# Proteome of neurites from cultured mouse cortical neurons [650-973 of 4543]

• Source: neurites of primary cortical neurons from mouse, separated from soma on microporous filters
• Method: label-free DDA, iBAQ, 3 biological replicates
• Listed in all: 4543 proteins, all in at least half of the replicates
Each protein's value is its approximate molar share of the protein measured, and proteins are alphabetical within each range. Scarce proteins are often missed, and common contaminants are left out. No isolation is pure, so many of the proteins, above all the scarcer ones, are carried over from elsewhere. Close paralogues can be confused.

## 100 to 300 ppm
• Abr – Active breakpoint cluster region-related protein  annotated in: cell projection and dendritic spine
• Acaa1a/Acaa1b – 3-ketoacyl-CoA thiolase A, peroxisomal  annotated in: peroxisome
• Acadsb – Short/branched chain specific acyl-CoA dehydrogenase, mitochondrial  annotated in: mitochondrion
• Aco1 – Cytoplasmic aconitate hydratase  annotated in: cytoplasm and cytosol
• Acp1 – Low molecular weight phosphotyrosine protein phosphatase  annotated in: cytoplasm
• Actr3b – Actin-related protein 3B  annotated in: cytoplasm and cytoskeleton
• Add3 – Gamma-adducin  annotated in: cytoplasm and cytoskeleton
• Adss2 – Adenylosuccinate synthetase isozyme 2  annotated in: cytoplasm and mitochondrion
• Agfg1 – Arf-GAP domain and FG repeat-containing protein 1  annotated in: nucleus and cytoplasmic vesicle
• Agk – Acylglycerol kinase, mitochondrial  annotated in: mitochondrion
• Ahcy – Adenosylhomocysteinase  annotated in: cytoplasm and melanosome
• Akap7 – A-kinase anchor protein 7 isoform alpha  annotated in: lateral cell membrane
• Aldh5a1 – Succinate-semialdehyde dehydrogenase, mitochondrial  annotated in: mitochondrion
• Anxa2 – Annexin A2  annotated in: secreted and extracellular space
• Ap1g1 – AP-1 complex subunit gamma-1  annotated in: Golgi and cytoplasmic vesicle
• Ap1m1 – AP-1 complex subunit mu-1  annotated in: Golgi and cytoplasmic vesicle
• Ap3s1 – AP-3 complex subunit sigma-1  annotated in: Golgi and cytoplasmic vesicle membrane
• App – Amyloid-beta precursor protein  annotated in: cell membrane and membrane
• Appl1 – DCC-interacting protein 13-alpha  annotated in: early endosome membrane and nucleus
• Arf3 – ADP-ribosylation factor 3  annotated in: Golgi and cytoplasm
• Arf6 – ADP-ribosylation factor 6  annotated in: cytoplasm and cytosol
• Arhgef7 – Rho guanine nucleotide exchange factor 7  annotated in: cell junction and focal adhesion
• Arl15 – ADP-ribosylation factor-like protein 15
• Armc1 – Armadillo repeat-containing protein 1  annotated in: cytoplasm and mitochondrion
• Armc10 – Armadillo repeat-containing protein 10  annotated in: endoplasmic reticulum and mitochondrion
• Arpc5l – Actin-related protein 2/3 complex subunit 5-like protein  annotated in: cytoplasm and cytoskeleton
• Asns – Asparagine synthetase [glutamine-hydrolyzing]
• Atcay – Caytaxin  annotated in: cell projection and axon
• Atic – Bifunctional purine biosynthesis protein ATIC  annotated in: cytoplasm and cytosol
• Atp5f1e – ATP synthase F(1) complex subunit epsilon, mitochondrial  annotated in: mitochondrion
• Atp5me – ATP synthase F(0) complex subunit e, mitochondrial  annotated in: mitochondrion
• Atp5mg – ATP synthase F(0) complex subunit g, mitochondrial  annotated in: mitochondrion
• Atp5mk – ATP synthase F(0) complex subunit k, mitochondrial  annotated in: mitochondrion
• Atxn10 – Ataxin-10  annotated in: cytoplasm and perinuclear region
• Baiap2 – BAR/IMD domain-containing adapter protein 2  annotated in: cytoplasm and membrane
• Bola2 – BolA-like protein 2  annotated in: cytoplasm and nucleus
• Brcc3 – Lys-63-specific deubiquitinase BRCC36  annotated in: nucleus and cytoplasm
• Brox – BRO1 domain-containing protein BROX  annotated in: nucleus
• Cab39 – Calcium-binding protein 39  annotated in: cytoplasm
• Calb2 – Calretinin  annotated in: synapse and cell projection
• Camk4 – Calcium/calmodulin-dependent protein kinase type IV  annotated in: cytoplasm and nucleus
• Cap2 – Adenylyl cyclase-associated protein 2  annotated in: cell membrane
• Capn2 – Calpain-2 catalytic subunit  annotated in: cytoplasm and cell membrane
• Capza1 – F-actin-capping protein subunit alpha-1  annotated in: cytoplasm and cytoskeleton
• Casq1 – Calsequestrin-1  annotated in: endoplasmic reticulum and sarcoplasmic reticulum
• Cck – Cholecystokinin  annotated in: secreted
• Cd99l2 – CD99 antigen-like protein 2  annotated in: cell membrane and cell junction
• Cdc37 – Hsp90 co-chaperone Cdc37  annotated in: cytoplasm
• Cds2 – Phosphatidate cytidylyltransferase 2  annotated in: endoplasmic reticulum
• Chl1 – Neural cell adhesion molecule L1-like protein  annotated in: cell membrane and secreted
• Chmp5 – Charged multivesicular body protein 5  annotated in: cytoplasm and cytosol
• Chordc1 – Cysteine and histidine-rich domain-containing protein 1
• Ciapin1 – Anamorsin  annotated in: cytoplasm and nucleus
• Ckap5 – Cytoskeleton-associated protein 5  annotated in: cytoplasm and cytoskeleton
• Clip2 – CAP-Gly domain-containing linker protein 2  annotated in: cytoplasm and cytoskeleton
• Clu – Clusterin  annotated in: secreted and nucleus
• Cops3 – COP9 signalosome complex subunit 3  annotated in: cytoplasm and nucleus
• Cops5 – COP9 signalosome complex subunit 5  annotated in: cytoplasm and cytosol
• Cops6 – COP9 signalosome complex subunit 6  annotated in: cytoplasm and nucleus
• Cops8 – COP9 signalosome complex subunit 8  annotated in: cytoplasm and nucleus
• Coro1b – Coronin-1B  annotated in: cytoplasm and cytoskeleton
• Cox5b – Cytochrome c oxidase subunit 5B, mitochondrial  annotated in: mitochondrion
• Cox7a2 – Cytochrome c oxidase subunit 7A2, mitochondrial  annotated in: mitochondrion
• Crk – Adapter molecule crk  annotated in: cytoplasm and cell membrane
• Crmp1 – Dihydropyrimidinase-related protein 1
• Crym – Ketimine reductase mu-crystallin  annotated in: cytoplasm
• Csnk2a2 – Casein kinase II subunit alpha'  annotated in: nucleus and cytoplasm
• Ctnnd2 – Catenin delta-2  annotated in: nucleus and cell junction
• Ctsd – Cathepsin D  annotated in: lysosome and melanosome
• Cyp51a1 – Lanosterol 14-alpha demethylase  annotated in: endoplasmic reticulum and microsome membrane
• Dctn5 – Dynactin subunit 5  annotated in: cytoplasm and cytoskeleton
• Denr – Density-regulated protein  annotated in: cytoplasm
• Dlg2 – Disks large homolog 2  annotated in: cell membrane and postsynaptic density
• Dlst – Dihydrolipoyllysine-residue succinyltransferase component of 2-oxoglutarate dehydrogenase complex, mitochondrial  annotated in: mitochondrion and nucleus
• Dmtn – Dematin  annotated in: cytoplasm and cytosol
• Dmxl2 – DmX-like protein 2  annotated in: cytoplasmic vesicle and secretory vesicle
• Dnaja1 – DnaJ homolog subfamily A member 1  annotated in: membrane and cytoplasm
• Dnajc6 – Auxilin  annotated in: cytoplasmic vesicle and clathrin-coated vesicle
• Dpp3 – Dipeptidyl peptidase 3  annotated in: cytoplasm and cytosol
• Dync1i1 – Cytoplasmic dynein 1 intermediate chain 1  annotated in: cytoplasm and chromosome
• Eef1g – Elongation factor 1-gamma
• Eif5 – Eukaryotic translation initiation factor 5  annotated in: cytoplasm
• Ensa – Alpha-endosulfine  annotated in: cytoplasm
• Epn1 – Epsin-1  annotated in: cytoplasm and cell membrane
• Erp29 – Endoplasmic reticulum resident protein 29  annotated in: endoplasmic reticulum and melanosome
• Etf1 – Eukaryotic peptide chain release factor subunit 1  annotated in: cytoplasm
• Etfa – Electron transfer flavoprotein subunit alpha, mitochondrial  annotated in: mitochondrion
• Farp1 – FERM, ARHGEF and pleckstrin domain-containing protein 1  annotated in: cell membrane and synapse
• Fat4 – Protocadherin Fat 4  annotated in: membrane
• Fbxl16 – F-box/LRR-repeat protein 16
• Fdps – Farnesyl pyrophosphate synthase  annotated in: cytoplasm
• Fkbp2 – Peptidyl-prolyl cis-trans isomerase FKBP2  annotated in: endoplasmic reticulum
• Fkbp4 – Peptidyl-prolyl cis-trans isomerase FKBP4  annotated in: cytoplasm and cytosol
• Flot1 – Flotillin-1  annotated in: cell membrane and endosome
• Flot2 – Flotillin-2  annotated in: cell membrane and membrane
• Fsd1l – FSD1-like protein
• Fyn – Tyrosine-protein kinase Fyn  annotated in: cytoplasm and nucleus
• Gad1 – Glutamate decarboxylase 1
• Gad2 – Glutamate decarboxylase 2  annotated in: cytoplasm and cytosol
• Galk1 – Galactokinase
• Gatd1 – Glutamine amidotransferase-like class 1 domain-containing protein 1  annotated in: secreted and early endosome
• Gdpd1 – Lysophospholipase D GDPD1  annotated in: cytoplasm and membrane
• Get3 – ATPase GET3  annotated in: cytoplasm and endoplasmic reticulum
• Ggt7 – Glutathione hydrolase 7  annotated in: membrane
• Git1 – ARF GTPase-activating protein GIT1  annotated in: cytoplasm and presynapse
• Glo1 – Lactoylglutathione lyase
• Gls – Glutaminase kidney isoform, mitochondrial  annotated in: mitochondrion and cytoplasm
• Glud1 – Glutamate dehydrogenase 1, mitochondrial  annotated in: mitochondrion and endoplasmic reticulum
• Gnb4 – Guanine nucleotide-binding protein subunit beta-4
• Gorasp2 – Golgi reassembly-stacking protein 2  annotated in: Golgi and endoplasmic reticulum
• Got2 – Aspartate aminotransferase, mitochondrial  annotated in: mitochondrion and cell membrane
• Gpc4 – Glypican-4  annotated in: cell membrane and secreted
• Gprin1 – G protein-regulated inducer of neurite outgrowth 1  annotated in: cell membrane and cell projection
• Gpsm1 – G-protein-signaling modulator 1  annotated in: cytoplasm and cytosol
• Grk2 – Beta-adrenergic receptor kinase 1  annotated in: cytoplasm and cell membrane
• Gspt1 – Eukaryotic peptide chain release factor GTP-binding subunit ERF3A
• Gucy1b1 – Guanylate cyclase soluble subunit beta-1  annotated in: cytoplasm
• H2az2/H2az1 – Histone H2A.V  annotated in: nucleus and chromosome
• Hacd3 – Very-long-chain (3R)-3-hydroxyacyl-CoA dehydratase 3  annotated in: endoplasmic reticulum
• Hars1 – Histidine--tRNA ligase, cytoplasmic  annotated in: cytoplasm
• Hgs – Hepatocyte growth factor-regulated tyrosine kinase substrate  annotated in: cytoplasm and early endosome membrane
• Hmox2 – Heme oxygenase 2  annotated in: microsome membrane and endoplasmic reticulum
• Homer1 – Homer protein homolog 1  annotated in: cytoplasm and postsynaptic density
• Hpca – Neuron-specific calcium-binding protein hippocalcin  annotated in: cytoplasm and cytosol
• Hpcal1 – Hippocalcin-like protein 1  annotated in: membrane
• Hsd17b12 – Very-long-chain 3-oxoacyl-CoA reductase  annotated in: endoplasmic reticulum
• Hsdl1 – Inactive hydroxysteroid dehydrogenase-like protein 1  annotated in: mitochondrion
• Hspa2 – Heat shock-related 70 kDa protein 2  annotated in: cytoplasm and cytoskeleton
• Hspa4l – Heat shock 70 kDa protein 4L  annotated in: cytoplasm and nucleus
• Hspa5 – Endoplasmic reticulum chaperone BiP  annotated in: endoplasmic reticulum and melanosome
• Ide – Insulin-degrading enzyme  annotated in: cytoplasm and cytosol
• Igfbp2 – Insulin-like growth factor-binding protein 2  annotated in: secreted
• Igsf8 – Immunoglobulin superfamily member 8  annotated in: cell membrane
• Inpp1 – Inositol polyphosphate 1-phosphatase
• Inpp4a – Inositol polyphosphate-4-phosphatase type I A  annotated in: early endosome membrane and recycling endosome membrane
• Ipo7 – Importin-7  annotated in: cytoplasm and nucleus
• Ipo9 – Importin-9  annotated in: cytoplasm and nucleus
• Isoc1 – Isochorismatase domain-containing protein 1
• Ist1 – IST1 homolog  annotated in: cytoplasmic vesicle and cytoplasm
• Itm2c – Integral membrane protein 2C  annotated in: lysosome and cell membrane
• Kgd4 – Alpha-ketoglutarate dehydrogenase component 4  annotated in: mitochondrion
• Kiaa0513 – Uncharacterized protein KIAA0513
• Kif3a – Kinesin-like protein KIF3A  annotated in: cytoplasm and cytoskeleton
• Kpna3 – Importin subunit alpha-4  annotated in: cytoplasm and nucleus
• Kras – GTPase KRas  annotated in: cell membrane and endomembrane system
• Lancl1 – Glutathione S-transferase LANCL1  annotated in: cytoplasm and cell membrane
• Lcmt1 – Leucine carboxyl methyltransferase 1
• Lgalsl – Galectin-related protein
• Lin7c – Protein lin-7 homolog C  annotated in: cell membrane and basolateral cell membrane
• Lsm5 – U6 snRNA-associated Sm-like protein LSm5  annotated in: nucleus
• Lzic – Protein LZIC
• Macrod2 – ADP-ribose glycohydrolase MACROD2  annotated in: nucleus
• Maoa – Amine oxidase [flavin-containing] A  annotated in: mitochondrion
• Map1s – Microtubule-associated protein 1S  annotated in: nucleus and cytoplasm
• Map4 – Microtubule-associated protein 4  annotated in: cytoplasm and cytoskeleton
• Mcu – Calcium uniporter protein, mitochondrial  annotated in: mitochondrion
• Mdp1 – Magnesium-dependent phosphatase 1
• Mob4 – MOB-like protein phocein  annotated in: cytoplasm and perinuclear region
• Mpi – Mannose-6-phosphate isomerase  annotated in: cytoplasm
• Mtch1 – Mitochondrial carrier homolog 1  annotated in: mitochondrion
• Mtcl3 – Microtubule cross-linking factor 3  annotated in: membrane
• Mtnd1 – NADH-ubiquinone oxidoreductase chain 1  annotated in: mitochondrion
• Mtnd5 – NADH-ubiquinone oxidoreductase chain 5  annotated in: mitochondrion
• Mtx2 – Metaxin-2  annotated in: mitochondrion
• Myl6 – Myosin light polypeptide 6
• Nbea – Neurobeachin  annotated in: membrane and endomembrane system
• Ncs1 – Neuronal calcium sensor 1  annotated in: Golgi and postsynaptic density
• Ndufa13 – NADH dehydrogenase [ubiquinone] 1 alpha subcomplex subunit 13  annotated in: mitochondrion and nucleus
• Ndufa2 – NADH dehydrogenase [ubiquinone] 1 alpha subcomplex subunit 2  annotated in: mitochondrion
• Ndufa4 – Cytochrome c oxidase subunit NDUFA4  annotated in: mitochondrion
• Ndufa6 – NADH dehydrogenase [ubiquinone] 1 alpha subcomplex subunit 6  annotated in: mitochondrion
• Ndufa9 – NADH dehydrogenase [ubiquinone] 1 alpha subcomplex subunit 9, mitochondrial  annotated in: mitochondrion
• Ndufb10 – NADH dehydrogenase [ubiquinone] 1 beta subcomplex subunit 10  annotated in: mitochondrion
• Ndufb11 – NADH dehydrogenase [ubiquinone] 1 beta subcomplex subunit 11, mitochondrial  annotated in: mitochondrion
• Ndufb3 – NADH dehydrogenase [ubiquinone] 1 beta subcomplex subunit 3  annotated in: mitochondrion
• Ndufb7 – NADH dehydrogenase [ubiquinone] 1 beta subcomplex subunit 7  annotated in: mitochondrion
• Ndufc2 – NADH dehydrogenase [ubiquinone] 1 subunit C2  annotated in: mitochondrion
• Ndufs2 – NADH dehydrogenase [ubiquinone] iron-sulfur protein 2, mitochondrial  annotated in: mitochondrion
• Ndufs4 – NADH dehydrogenase [ubiquinone] iron-sulfur protein 4, mitochondrial  annotated in: mitochondrion
• Ndufs7 – NADH dehydrogenase [ubiquinone] iron-sulfur protein 7, mitochondrial  annotated in: mitochondrion
• Ndufv2 – NADH dehydrogenase [ubiquinone] flavoprotein 2, mitochondrial  annotated in: mitochondrion
• Necap1 – Adaptin ear-binding coat-associated protein 1  annotated in: cytoplasmic vesicle and clathrin-coated vesicle membrane
• Nectin1 – Nectin-1  annotated in: cell membrane and cell junction
• Nedd8 – Ubiquitin-like protein NEDD8  annotated in: nucleus
• Npm1 – Nucleophosmin  annotated in: nucleus and nucleolus
• Nrcam – Neuronal cell adhesion molecule  annotated in: cell membrane and cell projection
• Nrxn1 – Neurexin-1  annotated in: presynaptic cell membrane
• Nt5dc3 – 5'-nucleotidase domain-containing protein 3
• Ntrk2 – BDNF/NT-3 growth factors receptor  annotated in: cell membrane and endosome membrane
• Nudc – Nuclear migration protein nudC  annotated in: cytoplasm and cytoskeleton
• Oat – Ornithine aminotransferase, mitochondrial  annotated in: mitochondrion
• Ogdh – 2-oxoglutarate dehydrogenase complex component E1  annotated in: mitochondrion and nucleus
• Omg – Oligodendrocyte-myelin glycoprotein  annotated in: cell membrane
• Opa1 – Dynamin-like GTPase OPA1, mitochondrial  annotated in: mitochondrion
• Osbpl1a – Oxysterol-binding protein-related protein 1  annotated in: late endosome
• Pacs1 – Phosphofurin acidic cluster sorting protein 1  annotated in: Golgi
• Pak1 – Serine/threonine-protein kinase PAK 1  annotated in: cytoplasm and cell junction
• Pcyt2 – Ethanolamine-phosphate cytidylyltransferase
• Pde6d – Retinal rod rhodopsin-sensitive cGMP 3',5'-cyclic phosphodiesterase subunit delta  annotated in: cytoplasm and cytosol
• Pdia6 – Protein disulfide-isomerase A6  annotated in: endoplasmic reticulum and cell membrane
• Pdxk – Pyridoxal kinase  annotated in: cytoplasm and cytosol
• Pdxp – Chronophin  annotated in: cytoplasm and cytosol
• Pfdn1 – Prefoldin subunit 1
• Pfdn2 – Prefoldin subunit 2  annotated in: nucleus and cytoplasm
• Pgm1 – Phosphoglucomutase-1  annotated in: cytoplasm
• Pgrmc2 – Membrane-associated progesterone receptor component 2  annotated in: membrane and nucleus
• Phpt1 – 14 kDa phosphohistidine phosphatase  annotated in: cytoplasm
• Phyhip – Phytanoyl-CoA hydroxylase-interacting protein
• Pip5k1c – Phosphatidylinositol 4-phosphate 5-kinase type-1 gamma  annotated in: cell membrane and endomembrane system
• Plcxd3 – PI-PLC X domain-containing protein 3  annotated in: cytoplasm
• Plpbp – Pyridoxal phosphate homeostasis protein
• Plppr3 – Phospholipid phosphatase-related protein type 3  annotated in: membrane
• Plppr4 – Phospholipid phosphatase-related protein type 4  annotated in: postsynaptic density membrane
• Plxna1 – Plexin-A1  annotated in: cell membrane
• Plxna4 – Plexin-A4  annotated in: cell membrane
• Por – NADPH--cytochrome P450 reductase  annotated in: endoplasmic reticulum
• Ppfia3 – Liprin-alpha-3  annotated in: cytoplasm and cytoplasmic vesicle
• Ppm1e – Protein phosphatase 1E  annotated in: nucleus and cytoplasm
• Ppm1h – Protein phosphatase 1H  annotated in: nucleus and cytoplasm
• Ppme1 – Protein phosphatase methylesterase 1
• Ppp1r14c – Protein phosphatase 1 regulatory subunit 14C  annotated in: endomembrane system
• Ppp1r1a – Protein phosphatase 1 regulatory subunit 1A
• Ppp1r2 – Protein phosphatase inhibitor 2
• Ppp1r9b – Neurabin-2  annotated in: cytoplasm and cytoskeleton
• Ppp2r2a – Serine/threonine-protein phosphatase 2A 55 kDa regulatory subunit B alpha isoform
• Ppp6c – Serine/threonine-protein phosphatase 6 catalytic subunit  annotated in: mitochondrion and cytoplasm
• Prdx3 – Thioredoxin-dependent peroxide reductase, mitochondrial  annotated in: mitochondrion and cytoplasm
• Prkcb – Protein kinase C beta type  annotated in: cytoplasm and nucleus
• Prkce – Protein kinase C epsilon type  annotated in: cytoplasm and cytoskeleton
• Prmt5 – Protein arginine N-methyltransferase 5  annotated in: cytoplasm and nucleus
• Prnp – Major prion protein  annotated in: cell membrane and Golgi
• Prph – Peripherin  annotated in: cytoplasm and cytoskeleton
• Prune1 – Exopolyphosphatase PRUNE1  annotated in: cytoplasm and nucleus
• Prxl2b – Prostamide/prostaglandin F synthase  annotated in: cytoplasm and cytosol
• Psap – Prosaposin  annotated in: secreted and lysosome
• Psat1 – Phosphoserine aminotransferase
• Psmc1 – 26S proteasome regulatory subunit 4  annotated in: cytoplasm and nucleus
• Psmc4 – 26S proteasome regulatory subunit 6B  annotated in: cytoplasm and nucleus
• Psmc6 – 26S proteasome regulatory subunit 10B  annotated in: cytoplasm and nucleus
• Psmd1 – 26S proteasome non-ATPase regulatory subunit 1
• Psmd12 – 26S proteasome non-ATPase regulatory subunit 12
• Psmd13 – 26S proteasome non-ATPase regulatory subunit 13
• Psmd14 – 26S proteasome non-ATPase regulatory subunit 14
• Psmd6 – 26S proteasome non-ATPase regulatory subunit 6
• Psmd8 – 26S proteasome non-ATPase regulatory subunit 8
• Psme1 – Proteasome activator complex subunit 1
• Psme2 – Proteasome activator complex subunit 2
• Rab12 – Ras-related protein Rab-12  annotated in: recycling endosome membrane and lysosome
• Rab1b – Ras-related protein Rab-1B  annotated in: cytoplasm and membrane
• Rab33a – Ras-related protein Rab-33A  annotated in: cell membrane
• Rab4a – Ras-related protein Rab-4A  annotated in: membrane and cytoplasm
• Rab4b – Ras-related protein Rab-4B  annotated in: cell membrane and early endosome membrane
• Rab5a – Ras-related protein Rab-5A  annotated in: cell membrane and early endosome membrane
• Rab5b – Ras-related protein Rab-5B  annotated in: cell membrane and early endosome membrane
• Rab5c – Ras-related protein Rab-5C  annotated in: cell membrane and early endosome membrane
• Rabif – Guanine nucleotide exchange factor MSS4
• Rasgrf2 – Ras-specific guanine nucleotide-releasing factor 2  annotated in: cytoplasm and cell membrane
• Reep2 – Receptor expression-enhancing protein 2  annotated in: membrane
• Rgs6 – Regulator of G-protein signaling 6  annotated in: cytoplasm and cytosol
• Rogdi – Protein rogdi homolog  annotated in: nucleus and presynapse
• Rph3a – Rabphilin-3A  annotated in: cytoplasmic vesicle and secretory vesicle
• Rpl30 – Large ribosomal subunit protein eL30  annotated in: cytoplasm
• Rplp2 – Large ribosomal subunit protein P2
• Ruvbl1 – RuvB-like 1  annotated in: nucleus and nucleoplasm
• Rwdd1 – RWD domain-containing protein 1
• Sacm1l – Phosphatidylinositol-3-phosphatase SAC1  annotated in: endoplasmic reticulum and Golgi
• Sar1a – Small COPII coat GTPase SAR1A  annotated in: endoplasmic reticulum and Golgi
• Sdc3 – Syndecan-3  annotated in: cell membrane
• Sdhc – Succinate dehydrogenase cytochrome b560 subunit, mitochondrial  annotated in: mitochondrion
• Septin11 – Septin-11  annotated in: cytoplasm and cytoskeleton
• Septin9 – Septin-9  annotated in: cytoplasm and cytoskeleton
• Sh3glb1 – Endophilin-B1  annotated in: cytoplasm and Golgi
• Sirpa – Tyrosine-protein phosphatase non-receptor type substrate 1  annotated in: membrane
• Slc1a2 – Excitatory amino acid transporter 2  annotated in: cell membrane
• Slc39a10 – Zinc transporter ZIP10  annotated in: cell membrane and apical cell membrane
• Slc8a2 – Sodium/calcium exchanger 2  annotated in: cell membrane and basolateral cell membrane
• Snap29 – Synaptosomal-associated protein 29  annotated in: cytoplasm and Golgi
• Snap47 – Synaptosomal-associated protein 47  annotated in: endomembrane system and cytoplasm
• Sparc – SPARC  annotated in: secreted and extracellular space
• Spcs1 – Signal peptidase complex subunit 1  annotated in: endoplasmic reticulum
• Spock1 – Testican-1  annotated in: secreted and extracellular space
• Sptbn2 – Spectrin beta chain
• Src – Proto-oncogene tyrosine-protein kinase Src  annotated in: cell membrane and mitochondrion
• Srgap2 – SLIT-ROBO Rho GTPase-activating protein 2  annotated in: cell membrane and cell projection
• Srgap3 – SLIT-ROBO Rho GTPase-activating protein 3
• Sri – Sorcin  annotated in: cytoplasm and sarcoplasmic reticulum membrane
• Stam – Signal transducing adapter molecule 1  annotated in: cytoplasm and early endosome membrane
• Strap – Serine-threonine kinase receptor-associated protein  annotated in: cytoplasm and nucleus
• Stub1 – E3 ubiquitin-protein ligase CHIP  annotated in: cytoplasm and nucleus
• Stum – Protein stum homolog  annotated in: membrane
• Sucla2 – Succinate--CoA ligase [ADP-forming] subunit beta, mitochondrial  annotated in: mitochondrion
• Sult4a1 – Sulfotransferase 4A1  annotated in: cytoplasm
• Taldo1 – Transaldolase  annotated in: nucleus and cytoplasm
• Tbc1d24 – TBC1 domain family member 24  annotated in: cell membrane and cytoplasm
• Tbcb – Tubulin-folding cofactor B  annotated in: cytoplasm and cytoskeleton
• Tecr – Very-long-chain enoyl-CoA reductase  annotated in: endoplasmic reticulum
• Tfam – Transcription factor A, mitochondrial  annotated in: mitochondrion and nucleus
• Tfg – TFG protein
• Timm13 – Mitochondrial import inner membrane translocase subunit Tim13  annotated in: mitochondrion
• Tmem263 – Transmembrane protein 263  annotated in: membrane
• Tmem35a – Novel acetylcholine receptor chaperone  annotated in: peroxisome and cytoplasmic vesicle
• Tomm20 – Mitochondrial import receptor subunit TOM20 homolog  annotated in: mitochondrion
• Tpm3-rs7 – Tropomyosin 3, related sequence 7
• Trappc2 – Trafficking protein particle complex subunit 2  annotated in: cytoplasm and perinuclear region
• Trappc3 – Trafficking protein particle complex subunit 3  annotated in: Golgi and endoplasmic reticulum
• Trappc6b – Trafficking protein particle complex subunit 6B  annotated in: Golgi and endoplasmic reticulum
• Trim3 – Tripartite motif-containing protein 3  annotated in: cytoplasm and early endosome
• Tsc22d1 – TSC22 domain family protein 1  annotated in: cytoplasm and nucleus
• Tsg101 – Tumor susceptibility gene 101 protein  annotated in: cytoplasm and early endosome membrane
• Tspan7 – Tetraspanin-7  annotated in: membrane
• Ttll12 – Tubulin--tyrosine ligase-like protein 12  annotated in: cytoplasm and midbody
• Ttyh3 – Protein tweety homolog 3  annotated in: cell membrane
• Tubb5 – Tubulin beta-5 chain  annotated in: cytoplasm and cytoskeleton
• Txnl1 – Thioredoxin-like protein 1  annotated in: cytoplasm and nucleus
• Uba5 – Ubiquitin-like modifier-activating enzyme 5  annotated in: cytoplasm and nucleus
• Ube2d1 – Ubiquitin-conjugating enzyme E2 D1  annotated in: cytoplasm
• Ube2k – Ubiquitin-conjugating enzyme E2 K  annotated in: cytoplasm
• Ubqln1 – Ubiquilin-1  annotated in: nucleus and cytoplasm
• Ufc1 – Ubiquitin-fold modifier-conjugating enzyme 1
• Vat1l – Synaptic vesicle membrane protein VAT-1 homolog-like
• Vta1 – Vacuolar protein sorting-associated protein VTA1 homolog  annotated in: cytoplasm and endosome membrane
• Wdr37 – WD repeat-containing protein 37  annotated in: cytoplasm and nucleus
• Wdr7 – WD repeat-containing protein 7
• Wdr77 – Methylosome protein WDR77  annotated in: nucleus and cytoplasm